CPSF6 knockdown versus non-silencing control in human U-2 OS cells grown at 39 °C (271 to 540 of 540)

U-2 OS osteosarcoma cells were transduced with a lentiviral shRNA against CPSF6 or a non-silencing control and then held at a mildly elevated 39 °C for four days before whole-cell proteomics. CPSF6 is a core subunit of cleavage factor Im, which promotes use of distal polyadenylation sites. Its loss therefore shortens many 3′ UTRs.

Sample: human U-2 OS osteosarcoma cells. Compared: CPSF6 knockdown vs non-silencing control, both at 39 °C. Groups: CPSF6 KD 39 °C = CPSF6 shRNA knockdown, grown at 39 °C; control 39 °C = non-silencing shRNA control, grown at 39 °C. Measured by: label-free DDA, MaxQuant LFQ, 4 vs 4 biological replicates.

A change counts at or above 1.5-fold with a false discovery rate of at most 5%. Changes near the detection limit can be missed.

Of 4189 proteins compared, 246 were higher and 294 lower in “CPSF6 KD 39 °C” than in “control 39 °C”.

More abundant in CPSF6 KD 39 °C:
symbol	accession	protein	fold change
DNAJC3	Q13217	DnaJ homolog subfamily C member 3	1.8×
ITGA2	P17301	Integrin alpha-2	1.8×
ITGA6	P23229	Integrin alpha-6	1.7×
SACM1L	Q9NTJ5	Phosphatidylinositol-3-phosphatase SAC1	1.7×
CLCC1	Q96S66	Chloride channel CLIC-like protein 1	1.7×
OPA1	O60313	Dynamin-like GTPase OPA1, mitochondrial	1.7×
COA1	Q9GZY4	Cytochrome c oxidase assembly factor 1 homolog	1.7×
ITGAV	P06756	Integrin alpha-V	1.7×
GCFC2	P16383	Intron Large complex component GCFC2	1.7×
PDXDC1	Q6P996	Pyridoxal-dependent decarboxylase domain-containing protein 1	1.7×
TPD52L1	Q16890	Tumor protein D53	1.7×
CLIP1	P30622	CAP-Gly domain-containing linker protein 1	1.7×
GOLM1	Q8NBJ4	Golgi membrane protein 1	1.7×
OGA	O60502	Protein O-GlcNAcase	1.7×
STAT3	P40763	Signal transducer and activator of transcription 3	1.7×
HACL1	Q9UJ83	2-hydroxyacyl-CoA lyase 1	1.7×
ATP1B1	P05026	Sodium/potassium-transporting ATPase subunit beta-1	1.7×
PLAU	P00749	Urokinase-type plasminogen activator	1.7×
ASS1	P00966	Argininosuccinate synthase	1.7×
ME2	P23368	NAD-dependent malic enzyme, mitochondrial	1.7×
CSPG4	Q6UVK1	Chondroitin sulfate proteoglycan 4	1.7×
NAPG	Q99747	Gamma-soluble NSF attachment protein	1.7×
GOLGA3	Q08378	Golgin subfamily A member 3	1.7×
TRIP11	Q15643	Thyroid receptor-interacting protein 11	1.7×
SDC2	P34741	Syndecan-2	1.7×
SEC63	Q9UGP8	Translocation protein SEC63 homolog	1.7×
FXR1	P51114	RNA-binding protein FXR1	1.7×
IL13RA2	Q14627	Interleukin-13 receptor subunit alpha-2	1.7×
URB1	O60287	Nucleolar pre-ribosomal-associated protein 1	1.7×
BCKDK	O14874	Branched-chain alpha-ketoacid dehydrogenase kinase	1.7×
LAMC1	P11047	Laminin subunit gamma-1	1.7×
ENPP4	Q9Y6X5	Bis(5'-adenosyl)-triphosphatase ENPP4	1.7×
DDX39A	O00148	ATP-dependent RNA helicase DDX39A	1.7×
ELAVL2/ELAVL4	Q12926	ELAV-like protein 2	1.7×
XPOT	O43592	Exportin-T	1.7×
SEPHS1	P49903	Selenide, water dikinase 1	1.7×
ACAT1	P24752	Acetyl-CoA acetyltransferase, mitochondrial	1.7×
UFM1	P61960	Ubiquitin-fold modifier 1	1.7×
DIS3	Q9Y2L1	Exosome complex exonuclease RRP44	1.7×
LNPK	Q9C0E8	Endoplasmic reticulum junction formation protein lunapark	1.6×
CLTB	P09497	Clathrin light chain B	1.6×
FLNB	O75369	Filamin-B	1.6×
HACD3	Q9P035	Very-long-chain (3R)-3-hydroxyacyl-CoA dehydratase 3	1.6×
TFRC	P02786	Transferrin receptor protein 1	1.6×
ITFG1	Q8TB96	T-cell immunomodulatory protein	1.6×
PTBP3	O95758	Polypyrimidine tract-binding protein 3	1.6×
HSPA12A	O43301	Heat shock 70 kDa protein 12A	1.6×
EPB41	P11171	Protein 4.1	1.6×
LRRC1	Q9BTT6	Leucine-rich repeat-containing protein 1	1.6×
EPB41L3	Q9Y2J2	Band 4.1-like protein 3	1.6×
CACNA2D1	P54289	Voltage-dependent calcium channel subunit alpha-2/delta-1	1.6×
CEP41	Q9BYV8	Centrosomal protein of 41 kDa	1.6×
PHKB	Q93100	Phosphorylase b kinase regulatory subunit beta	1.6×
AIFM2	Q9BRQ8	Ferroptosis suppressor protein 1	1.6×
MGAT1	P26572	Alpha-1,3-mannosyl-glycoprotein 2-beta-N-acetylglucosaminyltransferase	1.6×
COPB2	P35606	Coatomer subunit beta'	1.6×
ITGA5	P08648	Integrin alpha-5	1.6×
DIAPH2	O60879	Protein diaphanous homolog 2	1.6×
DDX18	Q9NVP1	ATP-dependent RNA helicase DDX18	1.6×
ATG9A	Q7Z3C6	Autophagy-related protein 9A	1.6×
RRAS	P10301	Ras-related protein R-Ras	1.6×
VIRMA	Q69YN4	Protein virilizer homolog	1.6×
LTN1	O94822	E3 ubiquitin-protein ligase listerin	1.6×
SIRT5	Q9NXA8	NAD-dependent protein deacylase sirtuin-5, mitochondrial	1.6×
ATL2	Q8NHH9	Atlastin-2	1.6×
OPLAH	O14841	5-oxoprolinase	1.6×
EPB41L5	Q9HCM4	Band 4.1-like protein 5	1.6×
PDHX	O00330	Pyruvate dehydrogenase protein X component, mitochondrial	1.6×
PCCA	P05165	Propionyl-CoA carboxylase alpha chain, mitochondrial	1.6×
GNB1L	Q9BYB4	Guanine nucleotide-binding protein subunit beta-like protein 1	1.6×
RPS6KB1	P23443	Ribosomal protein S6 kinase beta-1	1.6×
GCC2	Q8IWJ2	GRIP and coiled-coil domain-containing protein 2	1.6×
PSPH	P78330	Phosphoserine phosphatase	1.6×
WDR59	Q6PJI9	GATOR2 complex protein WDR59	1.6×
LRPAP1	P30533	Alpha-2-macroglobulin receptor-associated protein	1.6×
PTK2	Q05397	Focal adhesion kinase 1	1.6×
SYPL1	Q16563	Synaptophysin-like protein 1	1.6×
DAB2	P98082	Disabled homolog 2	1.6×
CD44	P16070	CD44 antigen	1.6×
CEP43	O95684	Centrosomal protein 43	1.5×
GOLGA2	Q08379	Golgin subfamily A member 2	1.5×
PCK2	Q16822	Phosphoenolpyruvate carboxykinase [GTP], mitochondrial	1.5×
PPAT	Q06203	Amidophosphoribosyltransferase	1.5×
GLUD1	P00367	Glutamate dehydrogenase 1, mitochondrial	1.5×
TRAP1	Q12931	Heat shock protein 75 kDa, mitochondrial	1.5×
TNRC6B	Q9UPQ9	Trinucleotide repeat-containing gene 6B protein	1.5×
SCD	O00767	Stearoyl-CoA desaturase	1.5×
GOLPH3L	Q9H4A5	Golgi phosphoprotein 3-like	1.5×
SRPRA	P08240	Signal recognition particle receptor subunit alpha	1.5×
PDIA5	Q14554	Protein disulfide-isomerase A5	1.5×
OCRL	Q01968	Inositol polyphosphate 5-phosphatase OCRL	1.5×
TMEM30A	Q9NV96	Cell cycle control protein 50A	1.5×
CELF1	Q92879	CUGBP Elav-like family member 1	1.5×
PCCB	P05166	Propionyl-CoA carboxylase beta chain, mitochondrial	1.5×
LONP1	P36776	Lon protease homolog, mitochondrial	1.5×
ERMP1	Q7Z2K6	Endoplasmic reticulum metallopeptidase 1	1.5×
ACBD3	Q9H3P7	Golgi resident protein GCP60	1.5×
PRKAB2	O43741	5'-AMP-activated protein kinase subunit beta-2	1.5×
BOP1	Q14137	Ribosome biogenesis protein BOP1	1.5×
VAPB	O95292	Vesicle-associated membrane protein-associated protein B/C	1.5×
LPCAT1	Q8NF37	Lysophosphatidylcholine acyltransferase 1	1.5×
ALDH2	P05091	Aldehyde dehydrogenase, mitochondrial	1.5×
TSR1	Q2NL82	Pre-rRNA-processing protein TSR1 homolog	1.5×
PSME4	Q14997	Proteasome activator complex subunit 4	1.5×
AMIGO2	Q86SJ2	Amphoterin-induced protein 2	1.5×
SLC33A1	O00400	Acetyl-coenzyme A transporter 1	1.5×
DNAJC1	Q96KC8	DnaJ homolog subfamily C member 1	1.5×
TM9SF3	Q9HD45	Transmembrane 9 superfamily member 3	1.5×
MCAT	Q8IVS2	Malonyl-CoA-acyl carrier protein transacylase, mitochondrial	1.5×
GTPBP1	O00178	GTP-binding protein 1	1.5×
HMGA2	P52926	High mobility group protein HMGI-C	1.5×

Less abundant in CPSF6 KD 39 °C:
symbol	accession	protein name	fold change
TPP1	O14773	Tripeptidyl-peptidase 1	1.8×
PPCS	Q9HAB8	Phosphopantothenate--cysteine ligase	1.8×
CYBC1	Q9BQA9	Cytochrome b-245 chaperone 1	1.8×
DUT	P33316	Deoxyuridine 5'-triphosphate nucleotidohydrolase, mitochondrial	1.8×
PSAP	P07602	Prosaposin	1.8×
STT3B	Q8TCJ2	Dolichyl-diphosphooligosaccharide--protein glycosyltransferase subunit STT3B	1.8×
TAGLN3	Q9UI15	Transgelin-3	1.8×
TRNT1	Q96Q11	CCA tRNA nucleotidyltransferase 1, mitochondrial	1.8×
CSRP1	P21291	Cysteine and glycine-rich protein 1	1.8×
NUDT16L1	Q9BRJ7	Tudor-interacting repair regulator protein	1.8×
TUBB3	Q13509	Tubulin beta-3 chain	1.8×
ISG20	Q96AZ6	Interferon-stimulated gene 20 kDa protein	1.7×
PKN2	Q16513	Serine/threonine-protein kinase N2	1.7×
BCAP29	Q9UHQ4	B-cell receptor-associated protein 29	1.7×
PEA15	Q15121	Astrocytic phosphoprotein PEA-15	1.7×
PYGL	P06737	Glycogen phosphorylase, liver form	1.7×
GPC1	P35052	Glypican-1	1.7×
CNDP2	Q96KP4	Cytosolic non-specific dipeptidase	1.7×
CZIB	Q9NWV4	CXXC motif containing zinc binding protein	1.7×
FUBP1	Q96AE4	Far upstream element-binding protein 1	1.7×
GSN	P06396	Gelsolin	1.7×
ARL15	Q9NXU5	ADP-ribosylation factor-like protein 15	1.7×
RNASET2	O00584	Ribonuclease T2	1.7×
BROX	Q5VW32	BRO1 domain-containing protein BROX	1.7×
P2RX4	Q99571	P2X purinoceptor 4	1.7×
UBE2C	O00762	Ubiquitin-conjugating enzyme E2 C	1.7×
GDAP1	Q8TB36	Ganglioside-induced differentiation-associated protein 1	1.7×
CFDP1	Q9UEE9	Craniofacial development protein 1	1.7×
S100A16	Q96FQ6	Protein S100-A16	1.7×
PFKFB2	O60825	6-phosphofructo-2-kinase/fructose-2,6-bisphosphatase 2	1.7×
SLC27A1	Q6PCB7	Long-chain fatty acid transport protein 1	1.7×
CEP97	Q8IW35	Centrosomal protein of 97 kDa	1.7×
ADD3	Q9UEY8	Gamma-adducin	1.7×
ATOX1	O00244	Copper transport protein ATOX1	1.7×
SNX17	Q15036	Sorting nexin-17	1.7×
PCLAF	Q15004	PCNA-associated factor	1.7×
LAMTOR1	Q6IAA8	Ragulator complex protein LAMTOR1	1.7×
TRAPPC4	Q9Y296	Trafficking protein particle complex subunit 4	1.7×
PRP4K	Q13523	Serine/threonine-protein kinase PRP4 homolog	1.7×
UHRF1	Q96T88	E3 ubiquitin-protein ligase UHRF1	1.7×
LIMS1	P48059	LIM and senescent cell antigen-like-containing domain protein 1	1.7×
STMN1	P16949	Stathmin	1.7×
PGLS	O95336	6-phosphogluconolactonase	1.7×
ACSF2	Q96CM8	Medium-chain acyl-CoA ligase ACSF2, mitochondrial	1.7×
PGM1	P36871	Phosphoglucomutase-1	1.7×
GLRX	P35754	Glutaredoxin-1	1.7×
BDH2	Q9BUT1	Dehydrogenase/reductase SDR family member 6	1.7×
RMDN1	Q96DB5	Regulator of microtubule dynamics protein 1	1.7×
PDLIM5	Q96HC4	PDZ and LIM domain protein 5	1.7×
RIPK1	Q13546	Receptor-interacting serine/threonine-protein kinase 1	1.7×
GIPC1	O14908	PDZ domain-containing protein GIPC1	1.7×
GSDME	O60443	Gasdermin-E	1.7×
L1CAM	P32004	Neural cell adhesion molecule L1	1.7×
BOLA1	Q9Y3E2	BolA-like protein 1	1.7×
FKBP10	Q96AY3	Peptidyl-prolyl cis-trans isomerase FKBP10	1.7×
CRIP2	P52943	Cysteine-rich protein 2	1.7×
DPP7	Q9UHL4	Dipeptidyl peptidase 2	1.7×
ANXA3	P12429	Annexin A3	1.7×
LSM14B	Q9BX40	Protein LSM14 homolog B	1.6×
ABCF3	Q9NUQ8	ATP-binding cassette sub-family F member 3	1.6×
LAMP1	P11279	Lysosome-associated membrane glycoprotein 1	1.6×
MAGEA1	P43355	Melanoma-associated antigen 1	1.6×
SLC26A2	P50443	Sulfate transporter	1.6×
CORO1B	Q9BR76	Coronin-1B	1.6×
TICAM2/TMED7	Q86XR7	TIR domain-containing adapter molecule 2	1.6×
DTX3L	Q8TDB6	E3 ubiquitin-protein ligase DTX3L	1.6×
MYL6	P60660	Myosin light polypeptide 6	1.6×
UBE2L6	O14933	Ubiquitin/ISG15-conjugating enzyme E2 L6	1.6×
DPP3	Q9NY33	Dipeptidyl peptidase 3	1.6×
SNX3	O60493	Sorting nexin-3	1.6×
PEPD	P12955	Xaa-Pro dipeptidase	1.6×
PLCB3	Q01970	1-phosphatidylinositol 4,5-bisphosphate phosphodiesterase beta-3	1.6×
STK38	Q15208	Serine/threonine-protein kinase 38	1.6×
H1-1	Q02539	Histone H1.1	1.6×
TPM2	P07951	Tropomyosin beta chain	1.6×
PPT1	P50897	Palmitoyl-protein thioesterase 1	1.6×
TXNRD2	Q9NNW7	Thioredoxin reductase 2, mitochondrial	1.6×
EIF1/EIF1B	P41567	Eukaryotic translation initiation factor 1	1.6×
ENAH	Q8N8S7	Protein enabled homolog	1.6×
KIFBP	Q96EK5	KIF-binding protein	1.6×
TXNDC17	Q9BRA2	Thioredoxin domain-containing protein 17	1.6×
POGLUT3	Q7Z4H8	Protein O-glucosyltransferase 3	1.6×
PEF1	Q9UBV8	Peflin	1.6×
PARVA	Q9NVD7	Alpha-parvin	1.6×
AGPS	O00116	Alkyldihydroxyacetonephosphate synthase, peroxisomal	1.6×
TMEM65	Q6PI78	Transmembrane protein 65	1.6×
CSTB	P04080	Cystatin-B	1.6×
LYPLA2	O95372	Acyl-protein thioesterase 2	1.6×
H2AC18/H2AC20	Q6FI13	Histone H2A type 2-A	1.6×
QKI	Q96PU8	KH domain-containing RNA-binding protein QKI	1.6×
CRYZL1	O95825	Quinone oxidoreductase-like protein 1	1.6×
HNRNPA1/HNRNPA1L2	P09651	Heterogeneous nuclear ribonucleoprotein A1	1.6×
GET3	O43681	ATPase GET3	1.6×
NPC2	P61916	NPC intracellular cholesterol transporter 2	1.6×
SRP19	P09132	Signal recognition particle 19 kDa protein	1.6×
CNP	P09543	2',3'-cyclic-nucleotide 3'-phosphodiesterase	1.6×
ANKFY1	Q9P2R3	Rabankyrin-5	1.6×
TK1	P04183	Thymidine kinase, cytosolic	1.6×
SH3BGRL	O75368	Adapter SH3BGRL	1.6×
ABCD3	P28288	ATP-binding cassette sub-family D member 3	1.6×
LSS	P48449	Lanosterol synthase	1.6×
TMSB10	P63313	Thymosin beta-10	1.6×
TRADD	Q15628	Tumor necrosis factor receptor type 1-associated DEATH domain protein	1.6×
DCTPP1	Q9H773	dCTP pyrophosphatase 1	1.6×
VAT1	Q99536	Synaptic vesicle membrane protein VAT-1 homolog	1.6×
RAB13	P51153	Ras-related protein Rab-13	1.6×
PTGIS	Q16647	Prostacyclin synthase	1.6×
LACTB	P83111	Serine beta-lactamase-like protein LACTB, mitochondrial	1.6×
KRT18	P05783	Keratin, type I cytoskeletal 18	1.6×
ATP6V0D1	P61421	V-type proton ATPase subunit d 1	1.6×
HMGN2	P05204	Non-histone chromosomal protein HMG-17	1.6×
TANGO2	Q6ICL3	Transport and Golgi organization protein 2 homolog	1.6×
DHRS4/DHRS4L1	Q9BTZ2	Dehydrogenase/reductase SDR family member 4	1.6×
RIGI	O95786	Antiviral innate immune response receptor RIG-I	1.6×
DPM1	O60762	Dolichol-phosphate mannosyltransferase subunit 1	1.6×
DLGAP4	Q9Y2H0	Disks large-associated protein 4	1.6×
EIF2S3/EIF2S3B	P41091	Eukaryotic translation initiation factor 2 subunit 3	1.6×
HNRNPDL	O14979	Heterogeneous nuclear ribonucleoprotein D-like	1.6×
DNAJC13	O75165	DnaJ homolog subfamily C member 13	1.6×
PGD	P52209	6-phosphogluconate dehydrogenase, decarboxylating	1.6×
TSPAN6	O43657	Tetraspanin-6	1.5×
LANCL1	O43813	Glutathione S-transferase LANCL1	1.5×
VRK2	Q86Y07	Serine/threonine-protein kinase VRK2	1.5×
SNX18	Q96RF0	Sorting nexin-18	1.5×
CTSD	P07339	Cathepsin D	1.5×
LASP1	Q14847	LIM and SH3 domain protein 1	1.5×
CASP7	P55210	Caspase-7	1.5×
DBN1	Q16643	Drebrin	1.5×
SCPEP1	Q9HB40	Retinoid-inducible serine carboxypeptidase	1.5×
SELENOF	O60613	Selenoprotein F	1.5×
MAT2A	P31153	S-adenosylmethionine synthase isoform type-2	1.5×
BCL10	O95999	B-cell lymphoma/leukemia 10	1.5×
MYL12B	O14950	Myosin regulatory light chain 12B	1.5×
METTL17	Q9H7H0	Ribosome assembly protein METTL17, mitochondrial	1.5×
HSBP1	O75506	Heat shock factor-binding protein 1	1.5×
HMGN1	P05114	Non-histone chromosomal protein HMG-14	1.5×
NIT1	Q86X76	Deaminated glutathione amidase	1.5×
STAT2	P52630	Signal transducer and activator of transcription 2	1.5×
NR2C2AP	Q86WQ0	Nuclear receptor 2C2-associated protein	1.5×
AIP	O00170	AH receptor-interacting protein	1.5×
PCBD1	P61457	Pterin-4-alpha-carbinolamine dehydratase	1.5×
GOPC	Q9HD26	Golgi-associated PDZ and coiled-coil motif-containing protein	1.5×
CDK2	P24941	Cyclin-dependent kinase 2	1.5×
APEH	P13798	Acylamino-acid-releasing enzyme	1.5×
LSM1	O15116	U6 snRNA-associated Sm-like protein LSm1	1.5×
ZMYM3	Q14202	Zinc finger MYM-type protein 3	1.5×
SPARC	P09486	SPARC	1.5×
CRYZ	Q08257	Quinone oxidoreductase	1.5×
PPM1B	O75688	Protein phosphatase 1B	1.5×
HAT1	O14929	Histone acetyltransferase type B catalytic subunit	1.5×
PAFAH1B1	P43034	Platelet-activating factor acetylhydrolase IB subunit beta	1.5×
COX7A2L	O14548	Cytochrome c oxidase subunit 7A2-like, mitochondrial	1.5×
RRM2	P31350	Ribonucleoside-diphosphate reductase subunit M2	1.5×
SRSF5	Q13243	Serine/arginine-rich splicing factor 5	1.5×
CARHSP1	Q9Y2V2	Calcium-regulated heat-stable protein 1	1.5×
MANF	P55145	Mesencephalic astrocyte-derived neurotrophic factor	1.5×
PYGB	P11216	Glycogen phosphorylase, brain form	1.5×
STRN4	Q9NRL3	Striatin-4	1.5×
PCNA	P12004	Proliferating cell nuclear antigen	1.5×